# Dopamine

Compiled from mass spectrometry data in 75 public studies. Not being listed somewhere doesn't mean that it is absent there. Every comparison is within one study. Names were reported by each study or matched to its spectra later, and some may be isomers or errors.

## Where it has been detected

* urine (Homo sapiens)	6 studies
* blood plasma (Homo sapiens)	5 studies
* feces (Homo sapiens)	4 studies
* feces (Mus musculus)	4 studies
* blood serum (Homo sapiens)	3 studies
* brain (Mus musculus)	3 studies
* blood plasma (Mus musculus)	3 studies
* blood serum (Mus musculus)	3 studies
* liver (Mus musculus)	2 studies
* spleen (Mus musculus)	2 studies
* hippocampus (Mus musculus)	2 studies
* bone marrow-derived macrophages (Mus musculus)	2 studies
* whole animal (Aphaenogaster picea)	1 study
* brain (Apis mellifera)	1 study
* plant tissue (Bassia scoparia)	1 study
* leaf (Beta vulgaris)	1 study
* juice (Beta vulgaris with Daucus carota with Malus domestica with Zingiber officinale with Citrus limon)	1 study
* stem (Beta vulgaris)	1 study
* edible part (Beta vulgaris)	1 study
* skeletal muscle (Bos taurus)	1 study
* whole body (Drosophila melanogaster)	1 study
* plant tissue (Erythrina variegata)	1 study
* pancreas (Homo sapiens)	1 study
* feces (Homo sapiens with microbial community)	1 study
* cerebrospinal fluid (Homo sapiens)	1 study
* xenograft tumor (Homo sapiens with Mus musculus)	1 study
* A549 cells (Homo sapiens)	1 study
* HEK293T cells (Homo sapiens)	1 study
* IMR-90 cells (Homo sapiens)	1 study
* several tissues (Marchantia polymorpha)	1 study
* pupa (Megachile rotundata)	1 study
* bone marrow (Mus musculus)	1 study
* feces (Mus musculus with Bacteroides acidifaciens)	1 study
* feces (Mus musculus with Clostridia)	1 study
* feces (Mus musculus with Escherichia coli)	1 study
* hypothalamus (Mus musculus)	1 study
* nucleus accumbens (Mus musculus)	1 study
* quadriceps muscle (Mus musculus)	1 study
* red blood cells (Mus musculus)	1 study
* duodenum (Mus musculus)	1 study
* heart ventricle (Mus musculus)	1 study
* skeletal muscle (Mus musculus)	1 study
* subcutaneous adipose tissue (Mus musculus)	1 study
* hypothalamus neurons (Mus musculus)	1 study
* blood CD8+ T cells (Mus musculus)	1 study
* cortex (Mus musculus)	1 study
* bone marrow-derived macrophages (Mus musculus with Escherichia coli)	1 study
* edible part (Musa acuminata)	1 study
* plant tissue (Persicaria chinensis)	1 study
* leaf (Piper)	1 study
* plant extract (Piper arboreum)	1 study
* plant extract (Piper fimbriulatum)	1 study
* brain (Rattus norvegicus)	1 study
* urine (Rattus norvegicus)	1 study
* blood plasma (Rattus norvegicus)	1 study
* cecum (Rattus norvegicus)	1 study
* blood serum (Rattus norvegicus)	1 study
* cerebrospinal fluid (Rattus norvegicus)	1 study
* cerebral cortex (Rattus norvegicus)	1 study
* flag leaf (Triticum aestivum)	1 study
* cultured cells (Trypanosoma brucei brucei)	1 study
* dental plaque (microbial community with Homo sapiens)	1 study
* feces (microbial community with Mus musculus)	1 study
* feces (microbial community with Homo sapiens)	1 study

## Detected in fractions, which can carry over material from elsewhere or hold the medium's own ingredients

* HEC-1-A cells, culture medium (Streptococcus pyogenes with Homo sapiens)	1 study
* reactor water, culture medium (microbial community)	1 study

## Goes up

* immediately after 90-minute run vs before run — plasma of young adult volunteers — 3.1x (n=19)
* 60 min after 90-minute run vs before run — plasma of young adult volunteers — 1.5x (n=19)
* 60 min after 90-min endurance run vs before run — cerebrospinal fluid of young adult volunteers — 2.3x (n=19)
* high-fat diet vs chow diet — liver of adult male C57BL/6 mice — 2.9x (n=4)
* melanized pupae vs red-eye pupae — whole pupae of the alfalfa leafcutting bee Megachile rotundata — 2.4x (n=20)
* 9 Gy irradiation vs not irradiated, both saline-infused — spleen of mice — 1.5x (n=4)

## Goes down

* ketogenic diet vs standard diet — blood plasma of AOM/DSS colorectal cancer model mice with a humanized gut microbiome — 1.7x (n=7)
* chronic 1% CCl4 vs olive oil control — serum of adult mice — 1.9x (n=6)
* chronic 5% CCl4 vs olive oil control — serum of adult mice — 1.8x (n=6)
* 15q11-13 duplication vs wild type — serum of 8-week-old mice — 1.8x (n=7)
* workers aged 3 days vs newly emerged workers — brains of honeybee workers — 2x (n=15)
* workers aged 5 days vs newly emerged workers — brains of honeybee workers — 1.7x (n=15)
* nurses aged 7-10 days vs newly emerged workers — brains of honeybee workers — 1.9x (n=15)
* new foragers vs newly emerged workers — brains of honeybee workers — 2.1x (n=11)
* experienced foragers vs newly emerged workers — brains of honeybee workers — 3x (n=11)
* conventional microbiota vs germ-free — cecal contents of adult male Swiss Webster mice — 2.3x (n=3)
* conventional microbiota vs germ-free — feces of adult male Swiss Webster mice — 2.6x (n=3)
* chronic 5% CCl4 vs olive oil control — liver of mice — 1.6x (n=6)
* chronic 10% CCl4 vs olive oil control — liver of mice — 2.1x (n=6)
* 9 Gy irradiation vs not irradiated, both iron-infused — spleen of mice — 2.1x (n=5)
* 10 Gy irradiation vs not irradiated, both iron-infused — spleen of mice — 2.5x (n=5)
* last week before death vs more than 12 weeks before death — urine of patients with lung cancer — 1.6x (n=25)
* tyrosine-depleted vs complete holidic medium, both with 40% total amino acids — whole bodies of adult female Canton-S Drosophila melanogaster — 3.3x (n=6)